Title: Proteome of mouse bone marrow-derived macrophages (rows 1–434 of 7826)

Macrophages were differentiated from mouse bone marrow, pre-treated with a PROTAC that degrades RIPK1 or with vehicle, and then stimulated with poly(I:C), a synthetic double-stranded RNA that activates TLR3. RIPK1 is a kinase and scaffold that links TNF and Toll-like receptor signalling to inflammation, survival and necroptosis. This page pools all conditions to describe the overall protein content of these cells.

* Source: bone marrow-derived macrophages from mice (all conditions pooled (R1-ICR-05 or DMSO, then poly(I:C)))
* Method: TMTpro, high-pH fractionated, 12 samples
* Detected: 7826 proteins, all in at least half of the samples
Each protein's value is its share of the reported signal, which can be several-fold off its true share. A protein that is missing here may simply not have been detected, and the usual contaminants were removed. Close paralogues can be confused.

Plec (Plectin): 5400 ppm; Pkm (Pyruvate kinase PKM): 4500 ppm; Myh9 (Myosin-9): 4300 ppm; Vim (Vimentin): 4000 ppm; Dync1h1 (Cytoplasmic dynein 1 heavy chain 1): 3800 ppm; Tln1 (Talin-1): 3500 ppm; Flna (Filamin-A): 3400 ppm; Gapdh (Glyceraldehyde-3-phosphate dehydrogenase): 2900 ppm; Cltc (Clathrin heavy chain 1): 2800 ppm; Lcp1 (Plastin-2): 2600 ppm; Rnf213 (E3 ubiquitin-protein ligase RNF213): 2500 ppm; Hspa5 (Endoplasmic reticulum chaperone BiP): 2500 ppm; Iqgap1 (Ras GTPase-activating-like protein IQGAP1): 2400 ppm; Macf1 (Microtubule-actin cross-linking factor 1, isoforms 1/2/3/4): 2300 ppm; Lrp1 (Prolow-density lipoprotein receptor-related protein 1): 2200 ppm; Eno1 (Alpha-enolase): 2100 ppm; Eef2 (Elongation factor 2): 2100 ppm; Hsp90b1 (Endoplasmin): 2100 ppm; Msn (Moesin): 2000 ppm; Aldoa (Fructose-bisphosphate aldolase A): 2000 ppm; Lgals3 (Galectin-3): 1800 ppm; Pdia3 (Protein disulfide-isomerase A3): 1700 ppm.
Hspa8 (Heat shock cognate 71 kDa protein): 1700 ppm; P4hb (Protein disulfide-isomerase): 1700 ppm; Sptan1 (Spectrin alpha chain, non-erythrocytic 1): 1600 ppm; Calr (Calreticulin): 1600 ppm; Cap1 (Adenylyl cyclase-associated protein 1): 1600 ppm; Rrbp1 (Ribosome-binding protein 1): 1600 ppm; Actb (Actin, cytoplasmic 1): 1500 ppm; Fasn (Fatty acid synthase): 1500 ppm; Pgk1 (Phosphoglycerate kinase 1): 1500 ppm; Eea1 (Early endosome antigen 1): 1500 ppm; Ncl (Nucleolin): 1500 ppm; H4c1 (Histone H4): 1500 ppm; Tkt (Transketolase): 1400 ppm; Hsp90ab1 (Heat shock protein HSP 90-beta): 1400 ppm; Atp5f1a (ATP synthase F(1) complex subunit alpha, mitochondrial): 1400 ppm; Vcp (Transitional endoplasmic reticulum ATPase): 1400 ppm; Pgd (6-phosphogluconate dehydrogenase, decarboxylating): 1400 ppm; Mrc1 (Macrophage mannose receptor 1): 1300 ppm; Hnrnpu (Heterogeneous nuclear ribonucleoprotein U): 1300 ppm; Tpr (Nucleoprotein TPR): 1300 ppm; Sptbn1 (Spectrin beta chain, non-erythrocytic 1): 1300 ppm; Prdx1 (Peroxiredoxin-1): 1300 ppm.
Eif3a (Eukaryotic translation initiation factor 3 subunit A): 1300 ppm; Ranbp2 (E3 SUMO-protein ligase RanBP2): 1200 ppm; Numa1 (Nuclear mitotic apparatus protein 1): 1200 ppm; Anxa2 (Annexin A2): 1200 ppm; Cndp2 (Cytosolic non-specific dipeptidase): 1200 ppm; Gsn (Gelsolin): 1200 ppm; Anxa5 (Annexin A5): 1200 ppm; Hspd1 (60 kDa heat shock protein, mitochondrial): 1200 ppm; Lmna (Prelamin-A/C): 1100 ppm; Actn4 (Alpha-actinin-4): 1100 ppm; Anxa1 (Annexin A1): 1100 ppm; Ctsb (Cathepsin B): 1100 ppm; Dock2 (Dedicator of cytokinesis protein 2): 1100 ppm; Hspa9 (Stress-70 protein, mitochondrial): 1100 ppm; Stab1 (Stabilin-1): 1100 ppm; Gvin1 (Interferon-induced very large GTPase 1): 1100 ppm; Anxa6 (Annexin A6): 1100 ppm; Ctsd (Cathepsin D): 1100 ppm; Vcl (Vinculin): 1100 ppm; Atp6v1a (V-type proton ATPase catalytic subunit A): 1100 ppm; Ldha (L-lactate dehydrogenase A chain): 1100 ppm; Hsp90aa1 (Heat shock protein HSP 90-alpha): 1100 ppm.
Eprs1 (Bifunctional glutamate/proline--tRNA ligase): 1000 ppm; Hspa4 (Heat shock 70 kDa protein 4): 1000 ppm; Myof (Myoferlin): 1000 ppm; Gpi (Glucose-6-phosphate isomerase): 1000 ppm; Idh1 (Isocitrate dehydrogenase [NADP] cytoplasmic): 1000 ppm; Canx (Calnexin): 1000 ppm; Hdlbp (Vigilin): 1000 ppm; Pdia4 (Protein disulfide-isomerase A4): 990 ppm; Rpn1 (Dolichyl-diphosphooligosaccharide--protein glycosyltransferase subunit 1): 990 ppm; Lgals1 (Galectin-1): 980 ppm; Copa (Coatomer subunit alpha): 980 ppm; Anpep (Aminopeptidase N): 980 ppm; Prpf8 (Pre-mRNA-processing-splicing factor 8): 980 ppm; Itgb2 (Integrin beta-2): 970 ppm; Ptprc (Receptor-type tyrosine-protein phosphatase C): 970 ppm; Wdr1 (WD repeat-containing protein 1): 970 ppm; Flnb (Filamin-B): 970 ppm; Pfn1 (Profilin-1): 970 ppm; Ubr4 (E3 ubiquitin-protein ligase UBR4): 970 ppm; Eef1a1 (Elongation factor 1-alpha 1): 970 ppm; Cfl1 (Cofilin-1): 960 ppm; Tpi1 (Triosephosphate isomerase): 960 ppm.
Rnh1 (Ribonuclease inhibitor): 960 ppm; F13a1 (Coagulation factor XIII A chain): 960 ppm; Pabpc1 (Polyadenylate-binding protein 1): 950 ppm; Lmnb1 (Lamin-B1): 940 ppm; Vps13c (Intermembrane lipid transfer protein VPS13C): 940 ppm; Por (NADPH--cytochrome P450 reductase): 940 ppm; Snrnp200 (U5 small nuclear ribonucleoprotein 200 kDa helicase): 930 ppm; Snd1 (Staphylococcal nuclease domain-containing protein 1): 920 ppm; Hnrnpm (Heterogeneous nuclear ribonucleoprotein M): 910 ppm; Coro1a (Coronin-1A): 910 ppm; Taldo1 (Transaldolase): 910 ppm; Ckb (Creatine kinase B-type): 910 ppm; Serpinb6 (Serpin B6): 900 ppm; Rpl3 (Large ribosomal subunit protein uL3): 900 ppm; Smc1a (Structural maintenance of chromosomes protein 1A): 900 ppm; Eif4g1 (Eukaryotic translation initiation factor 4 gamma 1): 880 ppm; Arpc2 (Actin-related protein 2/3 complex subunit 2): 870 ppm; Pdcd6ip (Programmed cell death 6-interacting protein): 870 ppm; Hnrnpa2b1 (Heterogeneous nuclear ribonucleoproteins A2/B1): 870 ppm; Smc2 (Structural maintenance of chromosomes protein 2): 860 ppm; Atp1a1 (Sodium/potassium-transporting ATPase subunit alpha-1): 860 ppm; Uba1 (Ubiquitin-like modifier-activating enzyme 1): 850 ppm.
Aldh2 (Aldehyde dehydrogenase, mitochondrial): 850 ppm; Itgam (Integrin alpha-M): 850 ppm; Dab2 (Disabled homolog 2): 840 ppm; Mki67 (Proliferation marker protein Ki-67): 820 ppm; Esyt1 (Extended synaptotagmin-1): 820 ppm; Gcn1 (Stalled ribosome sensor GCN1): 820 ppm; Psap (Prosaposin): 810 ppm; Ptpn6 (Tyrosine-protein phosphatase non-receptor type 6): 810 ppm; Stip1 (Stress-induced-phosphoprotein 1): 810 ppm; Rpl4 (Large ribosomal subunit protein uL4): 810 ppm; Usp9x (Ubiquitin carboxyl-terminal hydrolase 9X): 810 ppm; Rpl7 (Large ribosomal subunit protein uL30): 810 ppm; Ppia (Peptidyl-prolyl cis-trans isomerase A): 800 ppm; Coro1c (Coronin-1C): 800 ppm; Siglec1 (Sialoadhesin): 800 ppm; G6pdx (Glucose-6-phosphate 1-dehydrogenase X): 790 ppm; Vwa5a (von Willebrand factor A domain-containing protein 5A): 790 ppm; Acly (ATP-citrate synthase): 780 ppm; Npm1 (Nucleophosmin): 780 ppm; Dnmt1 (DNA (cytosine-5)-methyltransferase 1): 770 ppm; Plcg2 (1-phosphatidylinositol 4,5-bisphosphate phosphodiesterase gamma-2): 770 ppm; Tagln2 (Transgelin-2): 770 ppm.
Fabp5 (Fatty acid-binding protein 5): 770 ppm; Anxa4 (Annexin A4): 760 ppm; Rps3a (Small ribosomal subunit protein eS1): 750 ppm; Tpp2 (Tripeptidyl-peptidase 2): 750 ppm; Glud1 (Glutamate dehydrogenase 1, mitochondrial): 750 ppm; Smc3 (Structural maintenance of chromosomes protein 3): 740 ppm; Uggt1 (UDP-glucose:glycoprotein glucosyltransferase 1): 740 ppm; Mdh2 (Malate dehydrogenase, mitochondrial): 740 ppm; Rack1 (Small ribosomal subunit protein RACK1): 730 ppm; Vps35 (Vacuolar protein sorting-associated protein 35): 730 ppm; Cct4 (T-complex protein 1 subunit delta): 730 ppm; Dhx9 (ATP-dependent RNA helicase A): 730 ppm; Efhd2 (EF-hand domain-containing protein D2): 730 ppm; Capzb (F-actin-capping protein subunit beta): 720 ppm; Glg1 (Golgi apparatus protein 1): 720 ppm; Cct5 (T-complex protein 1 subunit epsilon): 720 ppm; Stmn1 (Stathmin): 720 ppm; Mvp (Major vault protein): 720 ppm; Ckap5 (Cytoskeleton-associated protein 5): 720 ppm; Atp5f1b (ATP synthase F(1) complex catalytic subunit beta, mitochondrial): 720 ppm; Hk3 (Hexokinase-3): 720 ppm; Immt (MICOS complex subunit Mic60): 710 ppm.
Vav1 (Proto-oncogene vav): 710 ppm; Actr3 (Actin-related protein 3): 710 ppm; Ddx5 (Probable ATP-dependent RNA helicase DDX5): 710 ppm; Dock8 (Dedicator of cytokinesis protein 8): 710 ppm; Aco2 (Aconitate hydratase, mitochondrial): 710 ppm; Hnrnpk (Heterogeneous nuclear ribonucleoprotein K): 710 ppm; Niban2 (Protein Niban 2): 700 ppm; Aars1 (Alanine--tRNA ligase, cytoplasmic): 700 ppm; Arpc1b (Actin-related protein 2/3 complex subunit 1B): 700 ppm; Cct3 (T-complex protein 1 subunit gamma): 700 ppm; Tcof1 (Treacle protein): 690 ppm; Nsf (Vesicle-fusing ATPase): 690 ppm; Fmnl1 (Formin-like protein 1): 690 ppm; Map4 (Microtubule-associated protein 4): 690 ppm; Kif5b (Kinesin-1 heavy chain): 680 ppm; Parp14 (Protein mono-ADP-ribosyltransferase PARP14): 680 ppm; Cct7 (T-complex protein 1 subunit eta): 680 ppm; Cct2 (T-complex protein 1 subunit beta): 680 ppm; Stat1 (Signal transducer and activator of transcription 1): 680 ppm; Ywhae (14-3-3 protein epsilon): 680 ppm; Cct8 (T-complex protein 1 subunit theta): 670 ppm; Copb1 (Coatomer subunit beta): 670 ppm.
Ezr (Ezrin): 670 ppm; Fnbp1 (Formin-binding protein 1): 660 ppm; Rps10 (Small ribosomal subunit protein eS10): 660 ppm; Rps2 (Small ribosomal subunit protein uS5): 660 ppm; Smc4 (Structural maintenance of chromosomes protein 4): 660 ppm; Sf3b1 (Splicing factor 3B subunit 1): 660 ppm; Hyou1 (Hypoxia up-regulated protein 1): 660 ppm; Iars1 (Isoleucine--tRNA ligase, cytoplasmic): 660 ppm; Prrc2c (Protein PRRC2C): 660 ppm; Cotl1 (Coactosin-like protein): 660 ppm; Inpp5d (Phosphatidylinositol 3,4,5-trisphosphate 5-phosphatase 1): 660 ppm; Chd4 (Chromodomain-helicase-DNA-binding protein 4): 650 ppm; Eif5b (Eukaryotic translation initiation factor 5B): 650 ppm; Hk1 (Hexokinase-1): 650 ppm; Igf2r (Cation-independent mannose-6-phosphate receptor): 650 ppm; Flii (Protein flightless-1 homolog): 650 ppm; Supt16h (FACT complex subunit SPT16): 650 ppm; Iqgap2 (Ras GTPase-activating-like protein IQGAP2): 650 ppm; Eef1g (Elongation factor 1-gamma): 640 ppm; Ddx21 (Nucleolar RNA helicase 2): 640 ppm; Asph (Aspartyl/asparaginyl beta-hydroxylase): 640 ppm; Pgam1 (Phosphoglycerate mutase 1): 640 ppm.
Got2 (Aspartate aminotransferase, mitochondrial): 640 ppm; Gart (Trifunctional purine biosynthetic protein adenosine-3): 640 ppm; Ganab (Neutral alpha-glucosidase AB): 640 ppm; Tpm4 (Tropomyosin alpha-4 chain): 630 ppm; Dctn1 (Dynactin subunit 1): 630 ppm; Cand1 (Cullin-associated NEDD8-dissociated protein 1): 630 ppm; Rps9 (Small ribosomal subunit protein uS4): 630 ppm; Uap1l1 (UDP-N-acetylhexosamine pyrophosphorylase-like protein 1): 620 ppm; Ipo5 (Importin-5): 620 ppm; Myo18a (Unconventional myosin-XVIIIa): 620 ppm; Rps3 (Small ribosomal subunit protein uS3): 620 ppm; Cct6a (T-complex protein 1 subunit zeta): 620 ppm; Rps4x (Small ribosomal subunit protein eS4): 620 ppm; Smchd1 (Structural maintenance of chromosomes flexible hinge domain-containing protein 1): 620 ppm; Diaph1 (Protein diaphanous homolog 1): 610 ppm; Rab7a (Ras-related protein Rab-7a): 610 ppm; Pcna (Proliferating cell nuclear antigen): 610 ppm; Npepps (Puromycin-sensitive aminopeptidase): 610 ppm; Basp1 (Brain acid soluble protein 1): 610 ppm; Idh2 (Isocitrate dehydrogenase [NADP], mitochondrial): 610 ppm; Pdia6 (Protein disulfide-isomerase A6): 610 ppm; Vdac1 (Non-selective voltage-gated ion channel VDAC1): 610 ppm.
Atp6v1e1 (V-type proton ATPase subunit E 1): 610 ppm; Vars1 (Valine--tRNA ligase): 610 ppm; Mthfd1 (C-1-tetrahydrofolate synthase, cytoplasmic): 600 ppm; Ogdh (2-oxoglutarate dehydrogenase complex component E1): 600 ppm; Vdac2 (Non-selective voltage-gated ion channel VDAC2): 600 ppm; Psmd1 (26S proteasome non-ATPase regulatory subunit 1): 600 ppm; Tcp1 (T-complex protein 1 subunit alpha): 600 ppm; Rars1 (Arginine--tRNA ligase, cytoplasmic): 600 ppm; Ap3b1 (AP-3 complex subunit beta-1): 600 ppm; Rpl5 (Large ribosomal subunit protein uL18): 600 ppm; Syncrip (Heterogeneous nuclear ribonucleoprotein Q): 600 ppm; Hnrnpa3 (Heterogeneous nuclear ribonucleoprotein A3): 600 ppm; Trim28 (Transcription intermediary factor 1-beta): 600 ppm; Osbpl8 (Oxysterol-binding protein-related protein 8): 590 ppm; Sec31a (Protein transport protein Sec31A): 590 ppm; Hnrnpl (Heterogeneous nuclear ribonucleoprotein L): 590 ppm; Gdi2 (Rab GDP dissociation inhibitor beta): 590 ppm; S100a4 (Protein S100-A4): 590 ppm; Actr2 (Actin-related protein 2): 590 ppm; Arhgap45 (Rho GTPase-activating protein 45): 590 ppm; Mybbp1a (Myb-binding protein 1A): 590 ppm; Sgpl1 (Sphingosine-1-phosphate lyase 1): 590 ppm.
Eif3b (Eukaryotic translation initiation factor 3 subunit B): 590 ppm; Myo1c (Unconventional myosin-Ic): 590 ppm; Samhd1 (Deoxynucleoside triphosphate triphosphohydrolase SAMHD1): 590 ppm; Myo5a (Unconventional myosin-Va): 590 ppm; Atp6v1c1 (V-type proton ATPase subunit C 1): 590 ppm; Fn1 (Fibronectin): 590 ppm; Hadha (Trifunctional enzyme subunit alpha, mitochondrial): 590 ppm; Ecpas (Proteasome adapter and scaffold protein ECM29): 590 ppm; Plxnb2 (Plexin-B2): 580 ppm; Rps19 (Small ribosomal subunit protein eS19): 580 ppm; Hnrnpul2 (Heterogeneous nuclear ribonucleoprotein U-like protein 2): 580 ppm; Ssb (Lupus La protein homolog): 580 ppm; Rdx (Radixin): 580 ppm; Myo1g (Unconventional myosin-Ig): 580 ppm; Lrpprc (Leucine-rich PPR motif-containing protein, mitochondrial): 580 ppm; Prkcd (Protein kinase C delta type): 570 ppm; Ckap4 (Cytoskeleton-associated protein 4): 570 ppm; Ncf1 (Neutrophil cytosol factor 1): 570 ppm; Prdx5 (Peroxiredoxin-5, mitochondrial): 560 ppm; Rps11 (Small ribosomal subunit protein uS17): 560 ppm; Dennd4c (DENN domain-containing protein 4C): 560 ppm; Qars1 (Glutamine--tRNA ligase): 560 ppm.
Polr2a (DNA-directed RNA polymerase II subunit RPB1): 560 ppm; Lig1 (DNA ligase 1): 560 ppm; Pfkp (ATP-dependent 6-phosphofructokinase, platelet type): 560 ppm; Slk (STE20-like serine/threonine-protein kinase): 560 ppm; Sf3b3 (Splicing factor 3B subunit 3): 560 ppm; Esd (S-formylglutathione hydrolase): 560 ppm; Nup93 (Nuclear pore complex protein Nup93): 560 ppm; Clic1 (Chloride intracellular channel protein 1): 550 ppm; Psmd2 (26S proteasome non-ATPase regulatory subunit 2): 550 ppm; Snx5 (Sorting nexin-5): 550 ppm; Rpl7a (Large ribosomal subunit protein eL8): 550 ppm; Wdfy4 (WD repeat- and FYVE domain-containing protein 4): 550 ppm; Atp6v1b2 (V-type proton ATPase subunit B, brain isoform): 550 ppm; Baz1b (Tyrosine-protein kinase BAZ1B): 550 ppm; Rigi (Antiviral innate immune response receptor RIG-I): 550 ppm; Hsd17b4 (Peroxisomal multifunctional enzyme type 2): 550 ppm; Ide (Insulin-degrading enzyme): 550 ppm; Capn2 (Calpain-2 catalytic subunit): 550 ppm; Kpnb1 (Importin subunit beta-1): 540 ppm; Eif3c (Eukaryotic translation initiation factor 3 subunit C): 540 ppm; Ddb1 (DNA damage-binding protein 1): 540 ppm; Hcls1 (Hematopoietic lineage cell-specific protein): 540 ppm.
Hsph1 (Heat shock protein 105 kDa): 540 ppm; Parp1 (Poly [ADP-ribose] polymerase 1): 540 ppm; Rps6 (Small ribosomal subunit protein eS6): 540 ppm; Eif2s2 (Eukaryotic translation initiation factor 2 subunit 2): 540 ppm; Atp2a2 (Sarcoplasmic/endoplasmic reticulum calcium ATPase 2): 540 ppm; Golga4 (Golgin subfamily A member 4): 540 ppm; Cast (Calpastatin): 540 ppm; Cat (Catalase): 530 ppm; Septin7 (Septin-7): 530 ppm; Calm2 (Calmodulin-2): 530 ppm; Snx2 (Sorting nexin-2): 530 ppm; Pygl (Glycogen phosphorylase, liver form): 530 ppm; Huwe1 (E3 ubiquitin-protein ligase HUWE1): 530 ppm; Pygb (Glycogen phosphorylase, brain form): 520 ppm; Khsrp (Far upstream element-binding protein 2): 520 ppm; Acin1 (Apoptotic chromatin condensation inducer in the nucleus): 520 ppm; Nono (Non-POU domain-containing octamer-binding protein): 520 ppm; Xdh (Xanthine dehydrogenase/oxidase): 520 ppm; Hnrnpf (Heterogeneous nuclear ribonucleoprotein F): 520 ppm; Dhx15 (ATP-dependent RNA helicase DHX15): 520 ppm; Acsl4 (Long-chain-fatty-acid--CoA ligase 4): 520 ppm; Top2a (DNA topoisomerase 2-alpha): 520 ppm.
Hip1 (Huntingtin-interacting protein 1): 520 ppm; Mcm4 (DNA replication licensing factor MCM4): 520 ppm; Rps16 (Small ribosomal subunit protein uS9): 510 ppm; Grn (Progranulin): 510 ppm; Copb2 (Coatomer subunit beta'): 510 ppm; Myo9b (Unconventional myosin-IXb): 510 ppm; Lars1 (Leucine--tRNA ligase, cytoplasmic): 510 ppm; Sfpq (Splicing factor, proline- and glutamine-rich): 510 ppm; Csde1 (Cold shock domain-containing protein E1): 510 ppm; Rpl13 (Large ribosomal subunit protein eL13): 510 ppm; Ptk2b (Protein-tyrosine kinase 2-beta): 510 ppm; Actn1 (Alpha-actinin-1): 510 ppm; Vat1 (Synaptic vesicle membrane protein VAT-1 homolog): 510 ppm; Tars1 (Threonine--tRNA ligase 1, cytoplasmic): 500 ppm; Rcc2 (Protein RCC2): 500 ppm; Epb41l2 (Band 4.1-like protein 2): 500 ppm; Ywhaz (14-3-3 protein zeta/delta): 500 ppm; Ctss (Cathepsin S): 500 ppm; Rps18 (Small ribosomal subunit protein uS13): 500 ppm; Naa15 (N-alpha-acetyltransferase 15, NatA auxiliary subunit): 500 ppm; Mtrex (Exosome RNA helicase MTR4): 500 ppm; Rock2 (Rho-associated protein kinase 2): 500 ppm.
Arcn1 (Coatomer subunit delta): 500 ppm; Thrap3 (Thyroid hormone receptor-associated protein 3): 500 ppm; Arhgef1 (Rho guanine nucleotide exchange factor 1): 490 ppm; Slc25a3 (Solute carrier family 25 member 3): 490 ppm; Clip1 (CAP-Gly domain-containing linker protein 1): 490 ppm; Stxbp2 (Syntaxin-binding protein 2): 490 ppm; Ncapd2 (Condensin complex subunit 1): 490 ppm; Ncf2 (Neutrophil cytosol factor 2): 490 ppm; Aldh9a1 (4-trimethylaminobutyraldehyde dehydrogenase): 490 ppm; Shmt2 (Serine hydroxymethyltransferase, mitochondrial): 490 ppm; Usp5 (Ubiquitin carboxyl-terminal hydrolase 5): 490 ppm; Arhgdia (Rho GDP-dissociation inhibitor 1): 490 ppm; Lrrfip1 (Leucine-rich repeat flightless-interacting protein 1): 490 ppm; Ugp2 (UTP--glucose-1-phosphate uridylyltransferase): 490 ppm; Akr1b1 (Aldo-keto reductase family 1 member B1): 480 ppm; Gars1 (Glycine--tRNA ligase): 480 ppm; Fermt3 (Fermitin family homolog 3): 480 ppm; Sdha (Succinate dehydrogenase [ubiquinone] flavoprotein subunit, mitochondrial): 480 ppm; Dld (Dihydrolipoyl dehydrogenase, mitochondrial): 480 ppm; Paics (Bifunctional phosphoribosylaminoimidazole carboxylase/phosphoribosylaminoimidazole succinocarboxamide synthetase): 480 ppm; Gas7 (Growth arrest-specific protein 7): 480 ppm; Prex1 (Phosphatidylinositol 3,4,5-trisphosphate-dependent Rac exchanger 1 protein): 480 ppm.
Pds5a (Sister chromatid cohesion protein PDS5 homolog A): 480 ppm; Oxct1 (Succinyl-CoA:3-ketoacid coenzyme A transferase 1, mitochondrial): 480 ppm; Itsn2 (Intersectin-2): 480 ppm; Anxa3 (Annexin A3): 480 ppm; Usp14 (Ubiquitin carboxyl-terminal hydrolase 14): 480 ppm; Dock11 (Dedicator of cytokinesis protein 11): 480 ppm; Phb2 (Prohibitin-2): 470 ppm; Myo1f (Unconventional myosin-If): 470 ppm; Rtn4 (Reticulon-4): 470 ppm; Dpp3 (Dipeptidyl peptidase 3): 470 ppm; Hnrnpab (Heterogeneous nuclear ribonucleoprotein A/B): 470 ppm; Top1 (DNA topoisomerase 1): 470 ppm; Tfrc (Transferrin receptor protein 1): 470 ppm; Ehd4 (EH domain-containing protein 4): 470 ppm; Hnrnpc (Heterogeneous nuclear ribonucleoproteins C1/C2): 470 ppm; Akr1a1 (Aldo-keto reductase family 1 member A1): 470 ppm; Ddx46 (Probable ATP-dependent RNA helicase DDX46): 470 ppm; Mthfd1l (Monofunctional C1-tetrahydrofolate synthase, mitochondrial): 470 ppm; Apobr (Apolipoprotein B receptor): 470 ppm; Rpl6 (Large ribosomal subunit protein eL6): 470 ppm; Matr3 (Matrin-3): 470 ppm; Mcm3 (DNA replication licensing factor MCM3): 460 ppm.
Yars1 (Tyrosine--tRNA ligase, cytoplasmic): 460 ppm; Cad (Multifunctional protein CAD): 460 ppm; Prep (Prolyl endopeptidase): 460 ppm; Birc6 (Dual E2 ubiquitin-conjugating enzyme/E3 ubiquitin-protein ligase BIRC6): 460 ppm; Xpo1 (Exportin-1): 460 ppm; Upf1 (Regulator of nonsense transcripts 1): 460 ppm; Ssrp1 (FACT complex subunit SSRP1): 460 ppm; Serbp1 (SERPINE1 mRNA-binding protein 1): 460 ppm; Hnrnpul1 (Heterogeneous nuclear ribonucleoprotein U-like protein 1): 460 ppm; Acaca (Acetyl-CoA carboxylase 1): 460 ppm; Lta4h (Leukotriene A-4 hydrolase): 460 ppm; Rnpep (Aminopeptidase B): 460 ppm; Cse1l (Exportin-2): 460 ppm; Hk2 (Hexokinase-2): 460 ppm; Oat (Ornithine aminotransferase, mitochondrial): 460 ppm; Cs (Citrate synthase, mitochondrial): 460 ppm; Lgals3bp (Galectin-3-binding protein): 460 ppm; Rad50 (DNA repair protein RAD50): 460 ppm; Dnajc3 (DnaJ homolog subfamily C member 3): 450 ppm; Cars1 (Cysteine--tRNA ligase, cytoplasmic): 450 ppm; Ran (GTP-binding nuclear protein Ran): 450 ppm; Sf3a1 (Splicing factor 3A subunit 1): 450 ppm.
Mcm2 (DNA replication licensing factor MCM2): 450 ppm; Capg (Macrophage-capping protein): 450 ppm; Pitrm1 (Presequence protease, mitochondrial): 450 ppm; Ddx1 (ATP-dependent RNA helicase DDX1): 450 ppm; Srrm2 (Serine/arginine repetitive matrix protein 2): 450 ppm; Nudc (Nuclear migration protein nudC): 450 ppm; Arhgef2 (Rho guanine nucleotide exchange factor 2): 450 ppm; Dock10 (Dedicator of cytokinesis protein 10): 450 ppm; Rock1 (Rho-associated protein kinase 1): 450 ppm; Psmc1 (26S proteasome regulatory subunit 4): 450 ppm; Dpysl2 (Dihydropyrimidinase-related protein 2): 450 ppm; Mars1 (Methionine--tRNA ligase, cytoplasmic): 450 ppm; Srgap2 (SLIT-ROBO Rho GTPase-activating protein 2): 450 ppm; Eif4b (Eukaryotic translation initiation factor 4B): 450 ppm; Top2b (DNA topoisomerase 2-beta): 450 ppm; Psmd3 (26S proteasome non-ATPase regulatory subunit 3): 450 ppm; Mcm6 (DNA replication licensing factor MCM6): 450 ppm; Syk (Tyrosine-protein kinase SYK): 450 ppm; Mdh1 (Malate dehydrogenase, cytoplasmic): 440 ppm; Psmc3 (26S proteasome regulatory subunit 6A): 440 ppm; Pacsin2 (Protein kinase C and casein kinase substrate in neurons protein 2): 440 ppm; Svil (Supervillin): 440 ppm.
Lasp1 (LIM and SH3 domain protein 1): 440 ppm; Rplp2 (Large ribosomal subunit protein P2): 440 ppm; Ctsc (Dipeptidyl peptidase 1): 440 ppm; Scp2 (Sterol carrier protein 2): 440 ppm; Rpn2 (Dolichyl-diphosphooligosaccharide--protein glycosyltransferase subunit 2): 440 ppm; Psmb2 (Proteasome subunit beta type-2): 440 ppm; Lrrc59 (Leucine-rich repeat-containing protein 59): 440 ppm; Itsn1 (Intersectin-1): 440 ppm; Fkbp15 (FK506-binding protein 15): 440 ppm; Cdc37 (Hsp90 co-chaperone Cdc37): 440 ppm; Srrt (Serrate RNA effector molecule homolog): 440 ppm; Swap70 (Switch-associated protein 70): 440 ppm; Xrn2 (5'-3' exoribonuclease 2): 430 ppm; S100a9 (Protein S100-A9): 430 ppm; Capn1 (Calpain-1 catalytic subunit): 430 ppm; Ddx17 (Probable ATP-dependent RNA helicase DDX17): 430 ppm.

Cytoskeletal and adhesion proteins such as plectin, vimentin, non-muscle myosin-9, talin-1, filamin-A and plastin-2 dominate, as expected for adherent, motile macrophages. Macrophage markers are prominent, including the mannose receptor Mrc1, galectin-3 and the scavenger receptor Lrp1, alongside glycolytic enzymes and ER chaperones. The interferon-inducible ligase Rnf213 ranks unusually high, which may reflect the innate immune stimulation.